# JMJD6 (Bifunctional arginine demethylase and lysyl-hydroxylase JMJD6) in Homo sapiens (entries 1 to 243 of 487)

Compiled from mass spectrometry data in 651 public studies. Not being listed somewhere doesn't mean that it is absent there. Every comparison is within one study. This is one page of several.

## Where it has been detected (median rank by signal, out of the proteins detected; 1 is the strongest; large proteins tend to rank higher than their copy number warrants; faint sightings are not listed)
• breast | #790 of 7300 (1 study)
• SaOS-2 cells | #960 of 5400 (2 studies, 830 to 1100)
• MelJuSo cells | #1100 of 6700 (1 study)
• NCI-H660 cells | #1400 of 9500 (1 study)
• KM12L4a cells | #1200 of 5600 (1 study)
• QBI-293 cells | #1400 of 7000 (1 study)
• KM12 cells | #1300 of 5500 (2 studies, 800 to 1700)
• blood | #1000 of 3400 (1 study)
• RD cells (Homo sapiens with Enterovirus A71) | #900 of 2600 (1 study)
• 1321N1 cells | #2000 of 11000 (1 study)
• low-grade serous ovarian cancer cells | #1100 of 3400 (1 study)
• HCCLM3 cells | #1500 of 5800 (1 study)
• OVSAHO cells | #1500 of 5000 (1 study)
• MEL202 R625G-DEG cells | #1900 of 7900 (1 study)
• A375R cells | #1600 of 5600 (1 study)
• ES-2 cells | #1500 of 4800 (1 study)
• medulloblastoma tumor | #2000 of 8300 (1 study)
• NIH:OVCAR-3 cells | #1500 of 4900 (1 study)
• melanoma | #1900 of 7400 (2 studies, 1800 to 2100)
• H1299 cells | #1900 of 7300 (3 studies, 1900 to 3200)
• mammary xenograft tumor (Homo sapiens with Mus musculus) | #2000 of 8100 (1 study)
• A2780 cells | #2000 of 7300 (3 studies, 1800 to 2700)
• glioma stem cells | #2000 of 7000 (3 studies, 1000 to 3300)
• CHP-212 cells | #1000 of 1900 (1 study)
• Flp-In 293 cells | #2100 of 7700 (1 study)
• PSN1 cells | #2300 of 8900 (1 study)
• SK-MEL-2 cells | #2000 of 6600 (1 study)
• A549-hACE2 cells (Homo sapiens with Severe acute respiratory syndrome coronavirus 2) | #2000 of 6700 (1 study)
• MNT-1 cells | #1900 of 5800 (2 studies, 1600 to 2100)
• LP-1 cells | #2200 of 8100 (1 study)
• H460 cells | #2000 of 6500 (1 study)
• HMC3 cells | #2300 of 8100 (2 studies, 1300 to 3300)
• U-87 MG cells | #2300 of 7900 (2 studies, 1600 to 2900)
• HUVEC-CS cells | #2000 of 5900 (1 study)
• Hs 578T cells | #1900 of 5500 (1 study)
• A549 cells (Homo sapiens with Simian adenovirus Y25 with Severe acute respiratory syndrome coronavirus 2) | #2100 of 6400 (1 study)
• A549-hACE2 cells | #2100 of 6700 (1 study)
• JHOC-5 cells | #2100 of 6900 (2 studies, 1400 to 2900)
• cholangiocytes | #2200 of 7500 (1 study)
• OPM-2 cells | #2300 of 8100 (1 study)
• SK-MEL-28 cells | #2700 of 11000 (1 study)
• HD-MB03 cells | #1700 of 4300 (2 studies, 1600 to 1800)
• EGI-1 cells | #2000 of 5800 (1 study)
• cultured breast cell line | #2200 of 6900 (1 study)
• colon cancer cells | #2100 of 6100 (1 study)
• AML cells | #2100 of 6200 (2 studies, 860 to 3300)
• Panc-1 cells | #2200 of 6600 (5 studies, 2000 to 3300)
• GAMG cells | #2300 of 7000 (2 studies, 1800 to 2800)
• A549-ACE2 cells (Homo sapiens with Severe acute respiratory syndrome-related coronavirus) | #2100 of 5700 (1 study)
• A549 cells (Homo sapiens with Influenza A virus) | #2300 of 7100 (4 studies, 1500 to 3700)
• IGROV1 cells | #2000 of 5200 (1 study)
• HCT116 cells | #2100 of 5600 (30 studies, middle half 1700 to 2500)
• A549 cells | #2300 of 6400 (25 studies, middle half 1800 to 3000)
• A549-ACE2 cells (Homo sapiens with Severe acute respiratory syndrome coronavirus 2) | #2100 of 5700 (3 studies, 2100 to 2400)
• A549-ACE2 cells | #2100 of 5700 (3 studies, 2100 to 2400)
• HEK293T cells | #2200 of 5700 (36 studies, middle half 1800 to 3100)
• PC-3 cells | #2200 of 6000 (8 studies, middle half 1700 to 2600)
• medulloblastoma | #2500 of 7700 (2 studies, 1900 to 3100)
• LS174T cells | #2200 of 6000 (1 study)
• HepG2 cells | #2300 of 6400 (16 studies, middle half 2100 to 2800)
• HEK293 Flp-In cells | #2700 of 8400 (1 study)
• granulosa cells | #2100 of 5200 (2 studies, 1900 to 2300)
• MO3.13 cells | #1300 of 2000 (1 study)
• LUHMES cells | #2000 of 4700 (2 studies)
• glioblastoma stem cells | #1700 of 3400 (1 study)
• DLD-1 cells | #2400 of 6600 (5 studies, 2200 to 3200)
• MM.1S cells | #2200 of 5600 (8 studies, middle half 1900 to 3000)
• WPMY-1 cells | #1600 of 3100 (1 study)
• DU145 cells | #2300 of 6200 (2 studies, 2100 to 2600)
• OECM-1 cells | #2400 of 6700 (1 study)
• K562 cells | #2400 of 6200 (20 studies, middle half 2100 to 2600)
• HEK293 cells | #2500 of 6800 (37 studies, middle half 2100 to 2900)
• cervical squamous cell carcinoma cells | #2400 of 6300 (1 study)
• KM12C cells | #2500 of 6800 (1 study)
• BE(2)-C cells | #2200 of 5400 (2 studies, 840 to 3600)
• RKO cells | #2300 of 5600 (6 studies, 1100 to 2800)
• LNCaP cells | #2400 of 6400 (4 studies, 1500 to 3300)
• TIG-3 cells | #2500 of 6700 (1 study)
• GP2d cells | #2400 of 6200 (1 study)
• HepAD38 cells | #2000 of 4400 (1 study)
• T47D cells | #2100 of 4800 (5 studies, 1300 to 2900)
• SU.86.86 cells | #2800 of 7900 (1 study)
• SK-N-BE(2) cells (Homo sapiens with Human alphaherpesvirus 3) | #2300 of 5600 (1 study)
• VL-17A cells | #2400 of 6100 (1 study)
• bone marrow mesenchymal stem cells | #2300 of 5500 (2 studies, 1800 to 2900)
• lymphoma cell lines | #3000 of 9100 (1 study)
• coronary artery endothelial cells | #2200 of 4800 (2 studies, 1700 to 2600)
• A549 cells (Homo sapiens with Human adenovirus C serotype 5) | #2400 of 5600 (1 study)
• cerebellum | #2000 of 3900 (1 study)
• SW480 cells | #2600 of 6900 (7 studies, 1700 to 3800)
• MCF-7 cells | #2700 of 7000 (12 studies, middle half 2500 to 3300)
• SH-SY5Y cells | #2700 of 7300 (12 studies, middle half 2000 to 3900)
• A375 cells | #2500 of 6000 (12 studies, middle half 1700 to 2800)
• AC16 cells | #2600 of 6500 (2 studies, 2400 to 2700)
• HAP1 cells | #2700 of 7100 (9 studies, middle half 2300 to 2900)
• EA.hy926 cells | #2800 of 7900 (2 studies, 2500 to 3200)
• HT-1080 cells | #2300 of 5000 (5 studies, 2100 to 3500)
• Calu-3 cells | #2800 of 7400 (2 studies, 2100 to 3400)
• T24 cells | #2900 of 7700 (2 studies, 2700 to 3000)
• U2OS cells | #2500 of 5900 (16 studies, middle half 2000 to 3000)
• MRC-5 cells | #2200 of 4700 (2 studies, 1600 to 2900)
• giant cell tumor of bone cells | #2800 of 7000 (1 study)
• HMy2.C1R cells | #2900 of 7700 (1 study)
• CD8+ T cells | #1800 of 2900 (1 study)
• MIA PaCa-2 cells | #2600 of 6100 (8 studies, middle half 2400 to 2700)
• myotubes | #2300 of 4800 (1 study)
• LN-229 cells | #1800 of 2900 (1 study)
• SCC-25 cells | #1900 of 3300 (1 study)
• MFM223 and MDA-MB-231 cells | #2800 of 6900 (1 study)
• osteosarcoma cells | #2800 of 7100 (1 study)
• U251 cells | #2700 of 6600 (2 studies, 2500 to 3000)
• Ewing sarcoma xenograft tumors (Homo sapiens with Mus musculus) | #2500 of 5600 (1 study)
• SW1463 cells | #3100 of 8600 (1 study)
• T cells | #2200 of 4200 (2 studies, 2100 to 2200)
• SW620 cells | #2800 of 6800 (3 studies, 2500 to 3900)
• SeAx cells | #2000 of 3500 (1 study)
• Huh7 cells | #2800 of 7200 (7 studies, 1700 to 4300)
• PC-3 and PC-3M cells | #1700 of 2600 (1 study)
• head and neck squamous cell carcinoma tumor | #3200 of 9200 (1 study)
• NCI-H2030 cells | #2500 of 5600 (2 studies, 2300 to 2800)
• KM12SM cells | #2800 of 6700 (1 study)
• LM3 cells | #2500 of 5300 (1 study)
• iPSC-derived dopaminergic neurons | #3200 of 8800 (1 study)
• SK-N-BE(2)-C cells | #2300 of 4700 (1 study)
• OV81.2 cells | #2900 of 7200 (1 study)
• MKL-1 cells (Homo sapiens with Merkel cell polyomavirus) | #2100 of 3900 (1 study)
• U1 cells (Homo sapiens with Human immunodeficiency virus 1) | #2700 of 6400 (1 study)
• A673 cells | #2600 of 5900 (2 studies, 2400 to 2800)
• MRC-5 cells (Homo sapiens with Simian adenovirus Y25 with Severe acute respiratory syndrome coronavirus 2) | #2600 of 5900 (1 study)
• HEL cells | #2500 of 5500 (1 study)
• H441 cells | #3000 of 7700 (2 studies, 2800 to 3300)
• JeKo-1 cells | #2600 of 5500 (1 study)
• Jurkat cells | #2900 of 6700 (12 studies, middle half 2600 to 3300)
• AC16 cells (Homo sapiens with Severe acute respiratory syndrome coronavirus 2) | #2300 of 4400 (1 study)
• trophectoderm-like cells | #3300 of 8600 (1 study)
• pancreatic stellate cells | #2300 of 4200 (1 study)
• fibroblasts (Homo sapiens with human cytomegalovirus) | #2900 of 6600 (1 study)
• 92-1 cells | #1900 of 2900 (1 study)
• Caki-1 cells | #2100 of 3400 (1 study)
• LPS141 cells | #2900 of 6600 (1 study)
• DAOY cells | #2700 of 5900 (2 studies, 1400 to 4100)
• NCI-H1568 cells | #3000 of 7200 (1 study)
• mature monocyte-derived dendritic cells (Homo sapiens with human herpesvirus 2) | #2200 of 3800 (1 study)
• Ramos cells | #2600 of 5500 (4 studies, 1900 to 3600)
• lung endothelial cells | #3300 of 8500 (1 study)
• cultured cancer cells | #3300 of 8300 (1 study)
• MM6 cells | #2700 of 5900 (1 study)
• 1BR3-hTERT cells | #3100 of 7400 (1 study)
• DKFZ-BT66 cells | #2700 of 5700 (1 study)
• trophoblast stem cells | #2600 of 5200 (2 studies, 2400 to 2800)
• HEK293A cells | #2400 of 4400 (1 study)
• 22Rv1 cells | #2900 of 6300 (4 studies, 2400 to 3400)
• BT-549 cells | #3000 of 7000 (3 studies, 1700 to 3800)
• A1847 cells | #2400 of 4400 (1 study)
• A-498 cells | #2700 of 5300 (2 studies, 1900 to 3400)
• iPSC-derived neurons | #3300 of 8100 (3 studies, 3000 to 3800)
• SNU-387 cells | #2900 of 6300 (2 studies, 2800 to 3000)
• MEG-01 cells | #3100 of 7300 (2 studies, 3000 to 3200)
• SK-MEL-239 cells | #2500 of 4700 (1 study)
• DKFZ-BT40 cells | #2800 of 5600 (1 study)
• hTERT RPE-1 cells | #3200 of 7800 (2 studies, 2900 to 3600)
• HFFF-TERT fibroblasts (Homo sapiens with Human betaherpesvirus 5) | #3200 of 7800 (1 study)
• cancer-associated fibroblasts | #3000 of 6700 (2 studies, 2900 to 3100)
• pancreatic cancer cells | #3100 of 7000 (2 studies, 2000 to 4200)
• HCT-15 cells | #2900 of 5900 (2 studies, 2400 to 3300)
• Caki-2 cells | #2100 of 3300 (1 study)
• intermediate monocytes | #2400 of 4100 (1 study)
• HSC-6 cells | #2100 of 3200 (1 study)
• kidney endothelial cells | #3500 of 8500 (1 study)
• QH cells | #2200 of 3500 (1 study)
• D283 Med cells | #3700 of 9600 (1 study)
• OCI-AML3 cells | #2700 of 5100 (2 studies, 2100 to 3300)
• NCI-H292 cells | #2900 of 6000 (1 study)
• KMS-34 cells | #2600 of 4700 (1 study)
• iPSC-derived cortical neurons | #2800 of 5500 (2 studies, 2000 to 3600)
• KYSE-270 cells | #3400 of 8300 (1 study)
• IMR-32 cells | #2100 of 3200 (1 study)
• A549 cells (Homo sapiens with Severe acute respiratory syndrome coronavirus 2) | #2400 of 4100 (4 studies, 2000 to 3100)
• LS180 cells | #4000 of 11000 (1 study)
• BJ-5ta cells | #3100 of 6400 (1 study)
• MOLM-13 cells | #3300 of 7600 (2 studies, 3100 to 3600)
• JJN-3 cells | #3500 of 8400 (1 study)
• UM-UC-3 cells | #2100 of 3100 (1 study)
• HCC1937 cells | #2500 of 4100 (1 study)
• MOLT-4 cells | #2900 of 5600 (2 studies, 2800 to 2900)
• LNCaP AI cells | #3200 of 6700 (1 study)
• iPSC-derived endothelial cells | #3200 of 6700 (1 study)
• HK-2 cells (Homo sapiens with Severe acute respiratory syndrome coronavirus 2) | #2500 of 4300 (1 study)
• NCI-H838 cells | #2200 of 3100 (1 study)
• CD8+ CAR-T cells | #3100 of 6400 (1 study)
• differentiated neural progenitor cells | #3000 of 5900 (1 study)
• HPNE cells | #2700 of 4900 (1 study)
• Calu-3 cells (Homo sapiens with Severe acute respiratory syndrome coronavirus 2) | #3400 of 7400 (3 studies, 2200 to 3500)
• fibroblasts (Homo sapiens with Human betaherpesvirus 5) | #3200 of 6900 (1 study)
• T-REx-293 cells | #3300 of 7100 (2 studies, 2800 to 3800)
• Mono-Mac-6 cells | #3000 of 6000 (1 study)
• NALM-6 cells | #3500 of 8100 (1 study)
• RC-K8 cells | #3500 of 7800 (1 study)
• UT-7 cells | #3000 of 5900 (1 study)
• aortic endothelial cells | #3700 of 8600 (1 study)
• Caco-2 cells (Homo sapiens with Severe acute respiratory syndrome coronavirus 2) | #2800 of 4900 (3 studies, 2500 to 3500)
• OVCAR-8 cells | #3100 of 6300 (2 studies, 3000 to 3300)
• HaCaT cells | #3600 of 8400 (3 studies, 3200 to 3800)
• Huh7 cells (Homo sapiens with SARS coronavirus) | #3200 of 6500 (1 study)
• NT2-D1 cells | #2800 of 4800 (1 study)
• Huh7 cells (Homo sapiens with Severe acute respiratory syndrome coronavirus 2) | #2600 of 4200 (1 study)
• ovarian tumor | #3800 of 8900 (1 study)
• urothelial tumor cells | #2400 of 3700 (1 study)
• HT-29 cells | #3800 of 9100 (3 studies, 2200 to 4000)
• ACHN cells | #2300 of 3400 (1 study)
• HL-60 cells | #3000 of 5500 (2 studies, 2500 to 3400)
• Merkel cell carcinoma xenograft tumor (Homo sapiens with Mus musculus) | #4200 of 11000 (1 study)
• bone marrow stromal stem cells | #2400 of 3700 (1 study)
• OE33 cells | #2400 of 3700 (1 study)
• brain endothelial cells | #3700 of 8500 (1 study)
• OCI-AML2 cells | #2900 of 5200 (2 studies, 2500 to 3400)
• Caco-2 cells | #3000 of 5700 (4 studies, 1800 to 4600)
• SIG-M5 cells | #3100 of 5800 (1 study)
• LM2 cells | #3500 of 7400 (1 study)
• monocyte-derived macrophages | #3100 of 5900 (3 studies, 2800 to 3300)
• NCI-H929 cells | #3800 of 8500 (1 study)
• monocyte-derived mature dendritic cells (Homo sapiens with Human alphaherpesvirus 2) | #2500 of 3900 (1 study)
• AML blasts | #3100 of 5800 (2 studies, 2900 to 3300)
• gastric cancer cell lines | #3500 of 7500 (1 study)
• MDA-MB-231 cells | #3100 of 5700 (17 studies, middle half 2400 to 3900)
• urothelial tumoroids | #2500 of 3800 (1 study)
• RS4;11 cells | #3100 of 5800 (1 study)
• AsPC-1 cells | #3400 of 6700 (1 study)
• blood neutrophils | #2900 of 5000 (1 study)
• blastocyst | #3100 of 5800 (1 study)
• BT-20 cells | #3700 of 8100 (1 study)
• GSC456 glioblastoma stem cells | #3500 of 7000 (1 study)
• A431 cells | #3700 of 8000 (2 studies, 2600 to 4800)
• AGS cells | #3000 of 5300 (3 studies, 3000 to 3600)
• neurons | #3200 of 5800 (1 study)
• monocyte-derived mature dendritic cells | #2600 of 3900 (1 study)
• keratinocytes | #2700 of 4200 (1 study)
• AMO-1 cells | #3000 of 5300 (1 study)
• TT cells | #3800 of 8100 (1 study)
• COR-L24 cells | #3900 of 8500 (1 study)
• prostate cancer cells | #3800 of 8400 (2 studies, 3100 to 4600)
• microglia | #3600 of 7200 (1 study)
• cardiac endothelial cells | #3900 of 8400 (1 study)